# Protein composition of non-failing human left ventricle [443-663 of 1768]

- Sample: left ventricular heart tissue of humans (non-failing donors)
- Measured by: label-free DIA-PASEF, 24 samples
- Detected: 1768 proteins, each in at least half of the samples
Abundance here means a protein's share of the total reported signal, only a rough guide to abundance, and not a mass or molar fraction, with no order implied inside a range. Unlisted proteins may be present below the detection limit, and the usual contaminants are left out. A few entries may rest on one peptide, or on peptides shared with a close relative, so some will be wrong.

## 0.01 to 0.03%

| gene | accession | description |
| --- | --- | --- |
| ACADS | P16219 | Short-chain specific acyl-CoA dehydrogenase, mitochondrial |
| ACADSB | P45954 | Short/branched chain specific acyl-CoA dehydrogenase, mitochondrial |
| ACOT13 | Q9NPJ3 | Acyl-coenzyme A thioesterase 13 |
| ACOT2/ACOT1 | P49753 | Acyl-coenzyme A thioesterase 2, mitochondrial |
| ACOT9 | Q9Y305 | Acyl-coenzyme A thioesterase 9, mitochondrial |
| ACTR1B/ACTR1A | P42025 | Beta-centractin |
| AIFM1 | O95831 | Apoptosis-inducing factor 1, mitochondrial |
| ALDH6A1 | Q02252 | Methylmalonate-semialdehyde/malonate-semialdehyde dehydrogenase [acylating], mitochondrial |
| ALDH7A1 | P49419 | Alpha-aminoadipic semialdehyde dehydrogenase |
| ANP32A/ANP32CP | P39687 | Acidic leucine-rich nuclear phosphoprotein 32 family member A |
| ANXA7 | P20073 | Annexin A7 |
| APRT | P07741 | Adenine phosphoribosyltransferase |
| ARHGAP1 | Q07960 | Rho GTPase-activating protein 1 |
| ARPC2 | O15144 | Actin-related protein 2/3 complex subunit 2 |
| ARPC5 | O15511 | Actin-related protein 2/3 complex subunit 5 |
| BAG3 | O95817 | BAG family molecular chaperone regulator 3 |
| BCKDHA | P12694 | 2-oxoisovalerate dehydrogenase subunit alpha, mitochondrial |
| BGN | P21810 | Biglycan |
| BLTP3A | Q6BDS2 | Bridge-like lipid transfer protein family member 3A |
| BZW2 | Q9Y6E2 | eIF5-mimic protein 1 |
| CCT2 | P78371 | T-complex protein 1 subunit beta |
| CCT7 | Q99832 | T-complex protein 1 subunit eta |
| CHCHD2/CHCHD2P9 | Q9Y6H1 | Coiled-coil-helix-coiled-coil-helix domain-containing protein 2 |
| CIRBP | Q14011 | Cold-inducible RNA-binding protein |
| CISD1 | Q9NZ45 | CDGSH iron-sulfur domain-containing protein 1 |
| CLIC1 | O00299 | Chloride intracellular channel protein 1 |
| CLIC2/CLIC6/CLIC5/… | O15247 | Chloride intracellular channel protein 2 |
| CLYBL | Q8N0X4 | Citramalyl-CoA lyase, mitochondrial |
| CMC2 | Q9NRP2 | COX assembly mitochondrial protein 2 homolog |
| CMC4 | P56277 | Cx9C motif-containing protein 4 |
| CNDP2 | Q96KP4 | Cytosolic non-specific dipeptidase |
| CNN1 | P51911 | Calponin-1 |
| COL6A1 | P12109 | Collagen alpha-1(VI) chain |
| COPS8 | Q99627 | COP9 signalosome complex subunit 8 |
| COQ6 | Q9Y2Z9 | Ubiquinone biosynthesis monooxygenase COQ6, mitochondrial |
| COQ7 | Q99807 | NADPH-dependent 3-demethoxyubiquinone 3-hydroxylase, mitochondrial |
| COQ9 | O75208 | Ubiquinone biosynthesis protein COQ9, mitochondrial |
| COX7C | P15954 | Cytochrome c oxidase subunit 7C, mitochondrial |
| CSRP1 | P21291 | Cysteine and glycine-rich protein 1 |
| CTTN | Q14247 | Src substrate cortactin |
| CYB5A | P00167 | Cytochrome b5 |
| CYB5B | O43169 | Cytochrome b5 type B |
| DBT | P11182 | Lipoamide acyltransferase component of branched-chain alpha-keto acid dehydrogenase complex, mitochondrial |
| DDX3X/DDX3Y/DDX4 | O00571 | ATP-dependent RNA helicase DDX3X |
| DLAT | P10515 | Dihydrolipoyllysine-residue acetyltransferase component of pyruvate dehydrogenase complex, mitochondrial |
| DMD | P11532 | Dystrophin |
| DYNLRB1 | Q9NP97 | Dynein light chain roadblock-type 1 |
| DYRK2 | Q92630 | Dual specificity tyrosine-phosphorylation-regulated kinase 2 |
| ECHDC1 | Q9NTX5 | Ethylmalonyl-CoA decarboxylase |
| EEF1A1/EEF1A1P5 | P68104 | Elongation factor 1-alpha 1 |
| EEF1B2/EEF1D | P24534 | Elongation factor 1-beta |
| EEF1G | P26641 | Elongation factor 1-gamma |
| EEF2 | P13639 | Elongation factor 2 |
| EFHD1/EFHD2 | Q9BUP0 | EF-hand domain-containing protein D1 |
| EIF1/EIF1B | P41567 | Eukaryotic translation initiation factor 1 |
| EIF1AX/EIF1AY | P47813 | Eukaryotic translation initiation factor 1A, X-chromosomal |
| ESD | P10768 | S-formylglutathione hydrolase |
| ETFRF1 | Q6IPR1 | Electron transfer flavoprotein regulatory factor 1 |
| FAHD1 | Q6P587 | Oxaloacetate tautomerase FAHD1, mitochondrial |
| FAHD2A/FAHD2B | Q96GK7 | Oxaloacetate tautomerase FAHD2A, mitochondrial |
| FAM162A | Q96A26 | Protein FAM162A |
| FERMT2/FERMT1 | Q96AC1 | Fermitin family homolog 2 |
| FLNB/FLNA/FLNC | O75369 | Filamin-B |
| GDI1/GDI2 | P31150 | Rab GDP dissociation inhibitor alpha |
| GDI2 | P50395 | Rab GDP dissociation inhibitor beta |
| GNB3/GNB1/GNB2/… | P16520 | Guanine nucleotide-binding protein G(I)/G(S)/G(T) subunit beta-3 |
| GPC1 | P35052 | Glypican-1 |
| GPX1 | P07203 | Glutathione peroxidase 1 |
| GPX4 | P36969 | Phospholipid hydroperoxide glutathione peroxidase GPX4 |
| GSTM3 | P21266 | Glutathione S-transferase Mu 3 |
| GYS1 | P13807 | Glycogen [starch] synthase, muscle |
| H2AZ1/H2AZ2 | P0C0S5 | Histone H2A.Z |
| H3C1/H3-3A/H3-5/… | P68431 | Histone H3.1 |
| HEATR5B | Q9P2D3 | HEAT repeat-containing protein 5B |
| HEXB | P07686 | Beta-hexosaminidase subunit beta |
| HIBCH | Q6NVY1 | 3-hydroxyisobutyryl-CoA hydrolase, mitochondrial |
| HINT2 | Q9BX68 | Adenosine 5'-monophosphoramidase HINT2 |
| HLA-B/HLA-A | P01889 | HLA class I histocompatibility antigen, B alpha chain |
| HNRNPC | P07910 | Heterogeneous nuclear ribonucleoproteins C1/C2 |
| HNRNPD | Q14103 | Heterogeneous nuclear ribonucleoprotein D0 |
| HNRNPR/SYNCRIP | O43390 | Heterogeneous nuclear ribonucleoprotein R |
| HSD17B12 | Q53GQ0 | Very-long-chain 3-oxoacyl-CoA reductase |
| HSDL2 | Q6YN16 | Hydroxysteroid dehydrogenase-like protein 2 |
| HSPA2 | P54652 | Heat shock-related 70 kDa protein 2 |
| IDH3B | O43837 | Isocitrate dehydrogenase [NAD] subunit beta, mitochondrial |
| ILF2 | Q12905 | Interleukin enhancer-binding factor 2 |
| ILF3/STRBP | Q12906 | Interleukin enhancer-binding factor 3 |
| IMPA1 | P29218 | Inositol monophosphatase 1 |
| ISCA2 | Q86U28 | Iron-sulfur cluster assembly 2 homolog, mitochondrial |
| ISOC1 | Q96CN7 | Isochorismatase domain-containing protein 1 |
| ITIH1 | P19827 | Inter-alpha-trypsin inhibitor heavy chain H1 |
| KGD4 | P82909 | Alpha-ketoglutarate dehydrogenase component 4 |
| KMT2C | Q8NEZ4 | Histone-lysine N-methyltransferase 2C |
| KPNB1 | Q14974 | Importin subunit beta-1 |
| LAMC1 | P11047 | Laminin subunit gamma-1 |
| LAP3 | P28838 | Cytosol aminopeptidase |
| LASP1 | Q14847 | LIM and SH3 domain protein 1 |
| LGALS3BP | Q08380 | Galectin-3-binding protein |
| LMNB2 | Q03252 | Lamin-B2 |
| LSM3 | P62310 | U6 snRNA-associated Sm-like protein LSm3 |
| LYPLAL1 | Q5VWZ2 | Lysophospholipase-like protein 1 |
| MACROD1 | Q9BQ69 | ADP-ribose glycohydrolase MACROD1 |
| MDC1 | Q14676 | Mediator of DNA damage checkpoint protein 1 |
| MRPS23 | Q9Y3D9 | Small ribosomal subunit protein mS23 |
| MT-ATP8 | P03928 | ATP synthase F(0) complex subunit 8 |
| MTX2 | O75431 | Metaxin-2 |
| NACA | E9PAV3 | Nascent polypeptide-associated complex subunit alpha, muscle-specific form |
| NAP1L4 | Q99733 | Nucleosome assembly protein 1-like 4 |
| NAPA | P54920 | Alpha-soluble NSF attachment protein |
| NAPG | Q99747 | Gamma-soluble NSF attachment protein |
| NAXE | Q8NCW5 | NAD(P)H-hydrate epimerase |
| NCAM1 | P13591 | Neural cell adhesion molecule 1 |
| NCL | P19338 | Nucleolin |
| NDUFA11 | Q86Y39 | NADH dehydrogenase [ubiquinone] 1 alpha subcomplex subunit 11 |
| NDUFAF2 | Q8N183 | NADH dehydrogenase [ubiquinone] 1 alpha subcomplex assembly factor 2 |
| NEBL | O76041 | Nebulette |
| NES | P48681 | Nestin |
| NOL3 | O60936 | Nucleolar protein 3 |
| NONO | Q15233 | Non-POU domain-containing octamer-binding protein |
| NSFL1C | Q9UNZ2 | NSFL1 cofactor p47 |
| NUCB1 | Q02818 | Nucleobindin-1 |
| NUDC | Q9Y266 | Nuclear migration protein nudC |
| NUP160 | Q12769 | Nuclear pore complex protein Nup160 |
| OCIAD1 | Q9NX40 | OCIA domain-containing protein 1 |
| OLA1 | Q9NTK5 | Obg-like ATPase 1 |
| OPA1 | O60313 | Dynamin-like GTPase OPA1, mitochondrial |
| PCBD1 | P61457 | Pterin-4-alpha-carbinolamine dehydratase |
| PCYOX1 | Q9UHG3 | Prenylcysteine oxidase 1 |
| PDCD10 | Q9BUL8 | Programmed cell death protein 10 |
| PDCD5 | O14737 | Programmed cell death protein 5 |
| PDIA4 | P13667 | Protein disulfide-isomerase A4 |
| PDIA6 | Q15084 | Protein disulfide-isomerase A6 |
| PDLIM3 | Q53GG5 | PDZ and LIM domain protein 3 |
| PGLS | O95336 | 6-phosphogluconolactonase |
| PGP | A6NDG6 | Glycerol-3-phosphate phosphatase |
| PHB2 | Q99623 | Prohibitin-2 |
| PLGRKT | Q9HBL7 | Plasminogen receptor (KT) |
| PNP | P00491 | Purine nucleoside phosphorylase |
| PPA2 | Q9H2U2 | Inorganic pyrophosphatase 2, mitochondrial |
| PPIF | P30405 | Peptidyl-prolyl cis-trans isomerase F, mitochondrial |
| PPP1CB | P62140 | Serine/threonine-protein phosphatase PP1-beta catalytic subunit |
| PPP1CC/PPP1CA/PPP1CB | P36873 | Serine/threonine-protein phosphatase PP1-gamma catalytic subunit |
| PRKAR1A | P10644 | cAMP-dependent protein kinase type I-alpha regulatory subunit |
| PRKCSH | P14314 | Glucosidase 2 subunit beta |
| PSMA1 | P25786 | Proteasome subunit alpha type-1 |
| PSMA4 | P25789 | Proteasome subunit alpha type-4 |
| PSMA5 | P28066 | Proteasome subunit alpha type-5 |
| PSMA6 | P60900 | Proteasome subunit alpha type-6 |
| PSMB4 | P28070 | Proteasome subunit beta type-4 |
| PSMC1 | P62191 | 26S proteasome regulatory subunit 4 |
| PSMC2 | P35998 | 26S proteasome regulatory subunit 7 |
| PSMC3 | P17980 | 26S proteasome regulatory subunit 6A |
| PTGES2 | Q9H7Z7 | Prostaglandin E synthase 2 |
| PTGR2 | Q8N8N7 | Prostaglandin reductase 2 |
| PYGM | P11217 | Glycogen phosphorylase, muscle form |
| QKI | Q96PU8 | KH domain-containing RNA-binding protein QKI |
| RAB11A/RAB11B | P62491 | Ras-related protein Rab-11A |
| RAB13/RAB15/RAB8A/… | P51153 | Ras-related protein Rab-13 |
| RAB7A | P51149 | Ras-related protein Rab-7a |
| RAD23A | P54725 | UV excision repair protein RAD23 homolog A |
| RAN | P62826 | GTP-binding nuclear protein Ran |
| RBMX/RBMXL1 | P38159 | RNA-binding motif protein, X chromosome |
| RHOC/RHOA/RHOB | P08134 | Rho-related GTP-binding protein RhoC |
| RIDA | P52758 | 2-iminobutanoate/2-iminopropanoate deaminase |
| RMDN1 | Q96DB5 | Regulator of microtubule dynamics protein 1 |
| RNH1 | P13489 | Ribonuclease inhibitor |
| RPL18 | Q07020 | Large ribosomal subunit protein eL18 |
| RPL23A | P62750 | Large ribosomal subunit protein uL23 |
| RPL7 | P18124 | Large ribosomal subunit protein uL30 |
| RPLP0 | P05388 | Large ribosomal subunit protein uL10 |
| RPS10/RPS10P5 | P46783 | Small ribosomal subunit protein eS10 |
| RPS12 | P25398 | Small ribosomal subunit protein eS12 |
| RPS13 | P62277 | Small ribosomal subunit protein uS15 |
| RPS16 | P62249 | Small ribosomal subunit protein uS9 |
| RPS2 | P15880 | Small ribosomal subunit protein uS5 |
| RPS3 | P23396 | Small ribosomal subunit protein uS3 |
| RPS4X/RPS4Y1/RPS4Y2 | P62701 | Small ribosomal subunit protein eS4, X isoform |
| RPS8 | P62241 | Small ribosomal subunit protein eS8 |
| RPS9 | P46781 | Small ribosomal subunit protein uS4 |
| RSU1 | Q15404 | Ras suppressor protein 1 |
| SAMM50 | Q9Y512 | Sorting and assembly machinery component 50 homolog |
| SCP2 | P22307 | Sterol carrier protein 2 |
| SELENBP1 | Q13228 | Methanethiol oxidase |
| SH3BGRL | O75368 | Adapter SH3BGRL |
| SH3GL1/SH3GL2 | Q99961 | Endophilin-A2 |
| SNRPD3 | P62318 | Small nuclear ribonucleoprotein Sm D3 |
| SNX1 | Q13596 | Sorting nexin-1 |
| SNX2 | O60749 | Sorting nexin-2 |
| SPCS3 | P61009 | Signal peptidase complex subunit 3 |
| SPR | P35270 | Sepiapterin reductase |
| SPTBN2/SPTB/SPTBN1 | O15020 | Spectrin beta chain, non-erythrocytic 2 |
| SRSF1 | Q07955 | Serine/arginine-rich splicing factor 1 |
| SSB | P05455 | Lupus La protein |
| STOML2 | Q9UJZ1 | Stomatin-like protein 2, mitochondrial |
| SUB1 | P53999 | Activated RNA polymerase II transcriptional coactivator p15 |
| SUCLA2 | Q9P2R7 | Succinate--CoA ligase [ADP-forming] subunit beta, mitochondrial |
| SUCLG1 | P53597 | Succinate--CoA ligase [ADP/GDP-forming] subunit alpha, mitochondrial |
| SULT1A3/SULT1A4/SULT1A1/… | P0DMM9 | Sulfotransferase 1A3 |
| SUMO3/SUMO2/SUMO4 | P55854 | Small ubiquitin-related modifier 3 |
| SYNJ2BP | P57105 | Synaptojanin-2-binding protein |
| TALDO1 | P37837 | Transaldolase |
| TBCA | O75347 | Tubulin-specific chaperone A |
| TEKT5 | Q96M29 | Tektin-5 |
| TFG | Q92734 | Protein TFG |
| TGFBI | Q15582 | Transforming growth factor-beta-induced protein ig-h3 |
| TGM2 | P21980 | Protein-glutamine gamma-glutamyltransferase 2 |
| TIMM8A | O60220 | Mitochondrial import inner membrane translocase subunit Tim8 A |
| TMEM109 | Q9BVC6 | Voltage-gated monoatomic cation channel TMEM109 |
| TOM1L2 | Q6ZVM7 | TOM1-like protein 2 |
| TST | Q16762 | Thiosulfate sulfurtransferase |
| TXNRD1 | Q16881 | Thioredoxin reductase 1, cytoplasmic |
| UGP2 | Q16851 | UTP--glucose-1-phosphate uridylyltransferase |
| UNC13C | Q8NB66 | Protein unc-13 homolog C |
| UQCR10 | Q9UDW1 | Cytochrome b-c1 complex subunit 9 |
| VBP1 | P61758 | Prefoldin subunit 3 |
| VCAN | P13611 | Versican core protein |
| VPS25 | Q9BRG1 | Vacuolar protein-sorting-associated protein 25 |
| VPS4B/FIGNL1/VPS4A | O75351 | Vacuolar protein sorting-associated protein 4B |
| VSNL1 | P62760 | Visinin-like protein 1 |
| VTN | P04004 | Vitronectin |
| YWHAH | Q04917 | 14-3-3 protein eta |